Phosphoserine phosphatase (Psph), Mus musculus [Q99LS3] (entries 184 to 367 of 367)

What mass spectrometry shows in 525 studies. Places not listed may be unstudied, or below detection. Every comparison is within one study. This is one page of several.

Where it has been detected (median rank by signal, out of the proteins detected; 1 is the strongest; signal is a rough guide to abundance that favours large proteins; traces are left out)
bone marrow pro/pre-B cells; no. 2400 of 4200 (1 study)
microglia; no. 3000 of 6100 (8 studies, middle half 2500 to 3600)
skeletal muscle; no. 2500 of 4200 (6 studies, 2100 to 4200)
quadriceps muscle; no. 2500 of 4200 (2 studies, 2100 to 2900)
peritoneal macrophages; no. 3200 of 6800 (1 study)
prefrontal cortex; no. 2900 of 5600 (4 studies, 2800 to 3100)
retinal progenitor cells; no. 2700 of 4700 (1 study)
glomeruli; no. 3800 of 9700 (1 study)
cardiac outflow tract; no. 3100 of 6200 (1 study)
macrophages; no. 2900 of 5500 (2 studies, 2800 to 3000)
peritoneal mast cells; no. 2700 of 4700 (1 study)
ileum; no. 3100 of 6100 (1 study)
posterior presomitic mesoderm; no. 3400 of 7400 (1 study)
heart; no. 3000 of 6000 (5 studies, 2000 to 4100)
small intestine; no. 3100 of 6000 (2 studies, 2600 to 3600)
gastrocnemius muscle; no. 2400 of 3800 (4 studies, 1600 to 3000)
lung neutrophils; no. 2600 of 4200 (1 study)
colon; no. 3800 of 8800 (3 studies, 2000 to 5000)
somites; no. 3500 of 7500 (1 study)
cortical astrocytes; no. 3300 of 6500 (1 study)
thalamus; no. 3800 of 8800 (1 study)
glomerular endothelial cells; no. 2600 of 4000 (1 study)
AML cells; no. 3000 of 5600 (1 study)
fetal liver HSPCs; no. 2500 of 3800 (1 study)
primary neurons; no. 4000 of 9200 (1 study)
olfactory bulb; no. 3000 of 5200 (2 studies, 1600 to 4400)
lung; no. 3400 of 6800 (10 studies, middle half 2800 to 3800)
embryo head; no. 3600 of 7400 (1 study)
alveolar macrophages; no. 2700 of 4000 (1 study)
anterior presomitic mesoderm; no. 3700 of 7500 (1 study)
MutuDC cells; no. 3000 of 5200 (1 study)
peritoneal exudate cells; no. 2900 of 4700 (1 study)
liver; no. 3300 of 6000 (35 studies, middle half 2800 to 3600)
proximal colon; no. 3300 of 5900 (1 study)
late 2-cell embryo; no. 3100 of 5200 (2 studies, 2700 to 3500)
spinal cord stem cell cultures; no. 3100 of 4900 (1 study)
distal colon; no. 3400 of 6000 (1 study)
frontal cortex; no. 3200 of 5400 (2 studies, 2200 to 4300)
large intestine; no. 3800 of 7300 (1 study)
intestine; no. 3900 of 7600 (3 studies, 2800 to 4400)
mast cells; no. 3600 of 6600 (1 study)
MII oocytes; no. 3300 of 5200 (2 studies, 3200 to 3400)
preCFU-E bone marrow progenitors; no. 3100 of 4400 (1 study)
gonadal white adipocytes; no. 4100 of 7600 (1 study)
left ventricle; no. 3400 of 5100 (2 studies, 2900 to 3900)
hepatocytes; no. 3600 of 5500 (2 studies, 2200 to 4900)
liver sinusoidal endothelial cells; no. 4300 of 6500 (1 study)
hippocampal graft (Homo sapiens with Mus musculus); no. 4800 of 7600 (1 study)
thoracic aorta; no. 5100 of 7900 (1 study)

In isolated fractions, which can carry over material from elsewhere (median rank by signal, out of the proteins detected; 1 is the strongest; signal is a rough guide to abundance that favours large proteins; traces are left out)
Renca cells, extracellular vesicles; no. 120 of 840 (1 study)
cortical cultures, culture medium (Mus musculus with Human alphaherpesvirus 1); no. 240 of 2600 (1 study)
cancer-associated fibroblasts, culture medium; no. 300 of 3400 (1 study)
MIN6 cells, culture medium; no. 180 of 1100 (1 study)
cortical cultures, culture medium; no. 270 of 2500 (1 study)
bone marrow neutrophils, neutrophil extracellular traps (Mus musculus with SFTS virus); no. 390 of 4200 (1 study)
mesothelial cells, cytosol; no. 400 of 4200 (1 study)
GT1-7 cells, light organelle pellet; no. 480 of 3500 (1 study)
hepatic stellate cells, cytosol; no. 460 of 3100 (1 study)
embryonic fibroblasts, culture medium; no. 400 of 2300 (2 studies, 150 to 650)
stem cells, chromatin; no. 550 of 4300 (1 study)
MC38 cells, culture medium; no. 360 of 1800 (1 study)
pancreatic cancer cells, culture medium; no. 460 of 2800 (1 study)
GT1-7 cells, mitochondria; no. 570 of 3400 (1 study)
embryonic fibroblasts, cytoplasm; no. 430 of 2000 (1 study)
small intestinal epithelial cells, cytosol; no. 700 of 4900 (1 study)
Neuro-2a cells, soluble fraction; no. 360 of 1300 (1 study)
9091 pancreatic cancer cells, culture medium; no. 620 of 2700 (1 study)
hippocampus, cytosol; no. 1100 of 7800 (1 study)
C2C12 cells, cytoplasm; no. 1100 of 6900 (1 study)
bone marrow, cytoplasm; no. 1200 of 7300 (1 study)
MH-S cells, extracellular vesicles; no. 920 of 4300 (1 study)
T-cell blasts, exosomes; no. 850 of 3500 (1 study)
embryonic stem cells, cytosol; no. 880 of 3300 (1 study)
cerebral cortex, cytosol; no. 1400 of 8200 (1 study)
cortical neuron neurites, neurites; no. 1100 of 4500 (1 study)
embryonic stem cells, nucleus; no. 1200 of 4200 (1 study)
cerebral cortex, synaptosomes; no. 2000 of 8100 (1 study)
cortical neuron soma, soma; no. 1700 of 5800 (1 study)
gonadal white adipocytes, culture medium; no. 1900 of 6900 (1 study)
hippocampus, synaptosomes; no. 2200 of 8100 (1 study)
brain microvessels, microvascular fragments; no. 2700 of 9100 (1 study)

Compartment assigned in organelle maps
cytoplasm; liver

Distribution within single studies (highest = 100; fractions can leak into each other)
thymus 100, spleen 50, lung 16
BV-2 cells 100, microglia 31, cultured microglia 20
brain 100, kidney 60, liver 47
bone marrow 100, brain 97, small intestine 86, spleen 73, down to large intestine 31
paw skin 100, dorsal spinal cord 46, dorsal root ganglion 44, sciatic nerve 38
fractions of neural stem cells: cytosol 100, whole 57, nucleus 17

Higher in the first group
low-quality vs standard-quality feeder layer, medium at 16 h, in conditioned medium of lethally irradiated mouse 3T3-J2 fibroblast feeder cells: 4× (n=3)
MYCi361 vs untreated, both activated, in primary B cells from mouse lymph nodes: 1.5× (n=3)
TLR9 ligand added vs none, in wild-type B cells stimulated with anti-IgM and anti-CD40, in splenic CD23+ B cells from mice, purified and stimulated in vitro: 1.5× (n=4)
TLR9 ligand added vs none, in Rock1 knockout B cells stimulated with anti-IgM and anti-CD40, in splenic CD23+ B cells from mice, purified and stimulated in vitro: 1.6× (n=4)
anti-IgM (40 h) vs naive, in B cells purified from lymph nodes of adult C57BL/6 mice: 1.6× (n=3)
anti-IgM + anti-CD40 (40 h) vs naive, in B cells purified from lymph nodes of adult C57BL/6 mice: 1.6× (n=3)
anti-IgM + anti-CD40 + IL-4 (40 h) vs naive, in B cells purified from lymph nodes of adult C57BL/6 mice: 1.7× (n=3)
leukemia with heterozygous mutant IL7R vs control pro/pre-B cells, in sorted CD45-intermediate B220-intermediate IgM-negative pro- and pre-B cell precursors from bone marrow of mice: 2.4× (n=3)
leukemia with homozygous mutant IL7R vs control pro/pre-B cells, in sorted CD45-intermediate B220-intermediate IgM-negative pro- and pre-B cell precursors from bone marrow of mice: 2.5× (n=3)
sorafenib vs DMSO, in C2C12 mouse myotubes: 1.9× (n=3)
AGN192403 vs vehicle, in anti-CD3-activated CD8 T cells from spleens of OT-I/Cas9 mice, expanded in culture: 1.7× (n=3)
Tmed10 knockout vs non-targeting control sgRNA, in anti-CD3-activated CD8 T cells from spleens of OT-I/Cas9 mice, expanded in culture: 1.7× (n=6)
EGF + bFGF vs bFGF alone (10-day culture), in astrocytes cultured from postnatal cerebral cortex of C57BL/6J mice: 1.5× (n=4)
Usp30 knockout vs wild type, IL-2 maintained, in in vitro activated cytotoxic T lymphocytes from mouse, maintained in IL-2: 1.7× (n=4)
Usp30 knockout vs wild type, both restimulated with anti-CD3 for 4.5 h, in in vitro activated cytotoxic T lymphocytes from mouse, maintained in IL-2: 1.7× (n=4)
Usp30 knockout vs wild type, both restimulated with anti-CD3 for 4.5 h plus cycloheximide, in in vitro activated cytotoxic T lymphocytes from mouse, maintained in IL-2: 1.6× (n=4)
day 3 vs day 0 of reprogramming, wild-type, in mouse embryonic fibroblasts and early iPSC colonies during reprogramming with Yamanaka factors: 3.8× (n=3)
day 3 vs day 0 of reprogramming, CYLD-deficient, in mouse embryonic fibroblasts and early iPSC colonies during reprogramming with Yamanaka factors: 2.9× (n=3)
Yamanaka factor induction (i4F-NES) vs control, in cortex of E15.5 mouse embryos: 1.8× (n=4)
LB100 vs control shRNA without drug, both after 3 h telomere uncapping at 37 °C, in TRF2ts Trf2-/-;p53-/- mouse embryonic fibroblasts: 1.8× (n=3)
72 h of epiblast-like cell induction vs untreated, in mouse embryonic stem cells (E14TG2a) differentiated towards epiblast-like cells: 1.7× (n=4)
serum/LIF steady state vs 2iL ground state, in mouse E14Tg2a embryonic stem cells: 2× (n=3)
Ctu1 knockout vs control, both DMSO, in mouse EPP2 pancreatic cancer cells with doxycycline-induced Cas9: 1.9× (n=5)
Elp3 knockout vs control, both DMSO, in mouse EPP2 pancreatic cancer cells with doxycycline-induced Cas9: 2.7× (n=5)
Ctu1 knockout vs control, both with 50 nM rapamycin, in mouse EPP2 pancreatic cancer cells with doxycycline-induced Cas9: 3.4× (n=5)
Elp3 knockout vs control, both with 50 nM rapamycin, in mouse EPP2 pancreatic cancer cells with doxycycline-induced Cas9: 3.3× (n=5)
RDEB vs wild type, 3-4 weeks old, in forepaws of mice: 2× (n=3)
muscle-specific Taz knockout vs wild type, both on high-fat control diet, in gastrocnemius muscle of adult male mice: 2.1× (n=5)
muscle-specific Taz knockout vs wild type, both on high-fat diet with fish oil, in gastrocnemius muscle of adult male mice: 1.7× (n=4)
heterozygous Chchd10 mutant knock-in vs wild type, in heart tissue of mice: 1.5× (n=4)
6-AN/Cys@ZIF-8 (24 h) vs untreated, in mouse Hepa1-6 hepatoma cells: 1.6× (n=4)
hypoxia (10% O2) 48 h vs normoxia, in mouse HL-1 cardiomyocyte cells: 1.7× (n=3)
LPS (24 h) vs untreated, in wild type cells, in immortalized adult-derived mouse microglial (IMG) cells: 1.8× (n=3)
LPS (24 h) vs untreated, in Kdm5b knockout cells, in immortalized adult-derived mouse microglial (IMG) cells: 1.6× (n=3)
Pam3CSK4 (100 ng/mL, 6 h) vs untreated, in immortalized bone-marrow-derived macrophages from mice: 2.1× (n=3)
Pam3CSK4 priming then transfected Kdo2-lipid A vs untreated, in immortalized bone-marrow-derived macrophages from mice: 1.7× (n=3)
Stard7 intestinal epithelial knockout vs Stard7 floxed control, in Apc+/Min mice, in intestinal crypts from 100-day-old Apc+/Min mice: 1.9× (n=5)
Stard7 intestinal epithelial knockout vs Stard7 floxed control, in Apc wild-type mice, in intestinal crypts from adult Apc wild-type mice: 2.9× (n=5)
CCl4 vs olive oil control, in liver of male C57BL/6 mice: 1.6× (n=3)
hepatocyte Tsc1 knockout with RagA GTP vs wild type, in livers of adult female mice after 24 h fasting: 2.4× (n=4)
liver-specific Lonp1 knockout vs wild type, in liver of mice: 3.2× (n=3)
hepatocyte-specific Atg7 knockout vs control, in cytoplasmic fraction of livers from 3-month-old C57BL/6 mice: 4.1×
long-acting glucagon analogue vs vehicle, chow diet, in liver of mice: quantified only in chow LA-GCG (n=4)
Ndufs4 knockout vs non-targeting control, in allograft tumors of mouse melanoma cells grown in C57BL/6 mice: 1.5× (n=4)
obese-mouse adipocyte EVs (ultracentrifugation) vs vehicle, in SILAC heavy-labelled mouse MIN6 insulinoma cells: 1.7× (n=4)
valinomycin vs vehicle, in mouse NIH-3T3 fibroblasts: 1.5× (n=3)
round spermatids vs late diplotene spermatocytes, in sorted male germ cells from mouse testis: 1.6× (n=3)
early diplotene vs late pachytene spermatocytes, in sorted male germ cells from mouse testis: 1.8× (n=3)
cold (5 °C) vs thermoneutral (30 °C), 3 weeks, in subcutaneous white adipose tissue of male C57BL/6J mice: 2.9× (n=5)
5% protein vs 20% protein diet, both high-carbohydrate, wild type, in white adipose tissue of mice: 1.6× (n=4)

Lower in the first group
trametinib plus nintedanib (3 days) vs untreated, in secreted proteins in concentrated culture supernatant of mouse 9091 pancreatic cancer cells: 2.1× (n=3)
trametinib plus nintedanib (7 days) vs untreated, in secreted proteins in concentrated culture supernatant of mouse 9091 pancreatic cancer cells: 3.2× (n=3)
mTOR inhibitor (2 days) vs normal E4.5, in single pre-implantation mouse embryos: 1.9× (n=5)
mTOR inhibitor (5 days) vs normal E4.5, in single pre-implantation mouse embryos: 2.3× (n=4)
Compound 27 Elovl1 inhibitor (7 days) vs vehicle, in membrane fraction of bone marrow cells from INR leukemic mice co-cultured with bone marrow endothelial cells: 1.7× (n=3)
high-fat diet vs normal chow diet, in interscapular brown adipose tissue of mice: 1.7× (n=4)
Zbed6 knockout vs wild type, in C2C12 mouse myoblast cells: 3.3×
CD3/CD28 activation for 24 h vs non-stimulated, empty vector, in primary CD4+ T cells from mice transduced with an empty vector: 1.8× (n=4)
CD3/CD28 activation for 48 h vs non-stimulated, empty vector, in primary CD4+ T cells from mice transduced with an empty vector: 1.8× (n=4)
CYLD-deficient vs wild-type, day 3 of reprogramming, in mouse embryonic fibroblasts and early iPSC colonies during reprogramming with Yamanaka factors: 3.3× (n=3)
CYLD-deficient vs wild-type, day 4 of reprogramming, in mouse embryonic fibroblasts and early iPSC colonies during reprogramming with Yamanaka factors: 3.9× (n=3)
Dmxl1 and Dmxl2 double knockout vs control sgRNA, in conditioned Opti-MEM medium (secretome) of doxycycline-induced Cas9 mouse embryonic fibroblasts: 2× (n=5)
mTOR inhibitor (48 h) vs untreated, in mouse E14 embryonic stem cells: 2.4× (n=3)
epiblast-like cells (48 h differentiation) vs naive embryonic stem cells, both wild type, in epiblast-like cells differentiated for 48 h from mouse J1 embryonic stem cells vs naive mouse J1 embryonic stem cells cultured in 2i/LIF: 1.6× (n=3)
50 nM rapamycin (40 h) vs DMSO in control cells, in mouse EPP2 pancreatic cancer cells with doxycycline-induced Cas9: 1.6× (n=5)
48 h vs 0 h, in mouse embryonic stem cell-derived gastruloids: 2.3× (n=3)
72 h vs 0 h, in mouse embryonic stem cell-derived gastruloids: 2.4× (n=3)
96 h vs 0 h, in mouse embryonic stem cell-derived gastruloids: 2.5× (n=3)
120 h vs 0 h, in mouse embryonic stem cell-derived gastruloids: 2.5× (n=3)
differentiated enterocyte-like state (Wnt inhibition with IWP-2) vs crypt-like state (Wnt stimulation with CHIR99021), in mini-gut organoids grown from mouse Lgr5+ intestinal stem cells in Matrigel: 2.5× (n=3)
differentiated (Wnt inhibition, IWP-2) vs crypt-like (Wnt stimulation, CHIR99021), in mini-gut organoids grown in Matrigel from mouse Lgr5+ intestinal stem cells: 2.4× (n=3)
NPLC0393 vs no NPLC0393, both with CCl4, in liver of male C57BL/6 mice: 1.4× (n=3)
4 weeks vs 1 week of age, in liver of C57BL/6J mice: 2.9× (n=10)
p62 S351A knock-in vs p62 wild type, both with hepatocyte Atg7 knockout, in cytoplasmic fraction of livers from 3-month-old C57BL/6 mice: 2.3×
p62 T352A knock-in vs p62 wild type, both with hepatocyte Atg7 knockout, in cytoplasmic fraction of livers from 3-month-old C57BL/6 mice: 3.7×
450 mOsm/l medium vs 350 mOsm/l control, both at 37 °C, in quiescent primary lung fibroblasts from mice, grown to confluence in culture: 1.8× (n=2)
GCN2iB vs DMSO, in normal arginine medium, in mouse MBEC4 brain microvascular endothelial cells: 1.8× (n=3)
GCN2iB vs DMSO, in low arginine medium, in mouse MBEC4 brain microvascular endothelial cells: 1.8× (n=3)
tirapazamine-resistant subline (kept in 5 µM tirapazamine) vs parental line, in mouse MH22a hepatoma cells: 1.6× (n=3)
P0 vs E17, in neocortex lysate of CD-1 mice: 1.6× (n=3)
cycloheximide vs control, in mouse NIH/3T3 fibroblasts: 1.9× (n=4)
Erk1 R84H vs wild-type Erk1, day 3, in NIH3T3 mouse fibroblast stable clones expressing human Erk1: 1.6× (n=3)
zygotene vs leptotene spermatocytes, in sorted male germ cells from mouse testis: 1.6× (n=3)

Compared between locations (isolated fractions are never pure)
MoVes vs large EVs, in extracellular vesicles from mouse 4T1 breast cancer cells: 2× lower (n=3)
isolated brain endothelial cells vs full brain tissue, in Mus musculus: 1.7× lower (n=4)
kidney vs brain, in Mus musculus: 1.7× lower (n=2)
kidney vs liver, ZT4, in Mus musculus nuclear extract: 12× higher (n=3)
kidney vs liver, ZT7, in Mus musculus nuclear extract: 5.5× higher (n=3)
kidney vs liver, ZT10, in Mus musculus nuclear extract: 3.6× higher (n=3)
liver vs brain, in Mus musculus: 2.1× lower (n=2)
lung vs liver, ZT7, in Mus musculus nuclear extract: 5.7× higher (n=3)
nucleus vs whole cell input, in mouse neural stem cells: 3.3× lower (n=4)
nucleus vs cytosol, in mouse neural stem cells: 6.1× lower (n=4)
exosomes vs parental cell lysate, in Mus musculus T-cell blasts: 2.7× lower (n=3)
TIS vs parental cell lysate, in Mus musculus T-cell blasts: 3.6× lower (n=3)
thymus vs spleen, in Mus musculus: 1.8× higher (n=3)